## Clostridioides difficile Small ribosomal subunit protein uS19 (rpsS)

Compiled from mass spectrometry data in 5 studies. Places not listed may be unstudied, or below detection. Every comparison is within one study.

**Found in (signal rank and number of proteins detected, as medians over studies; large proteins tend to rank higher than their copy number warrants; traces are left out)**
cultured cells (Clostridioides difficile with Agathobacter rectalis) | rank 21 of 1700 (1 study)
cultured cells | rank 34 of 1600 (3 studies, 15 to 49)
spores | rank 750 of 1100 (1 study)

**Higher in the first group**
co-culture with Bifidobacterium longum (separated by transwell membrane, 10 h) vs monoculture, in Clostridioides difficile ATCC 9689 cells grown in RCM medium in a transwell bottom chamber: 1.7x (n=4)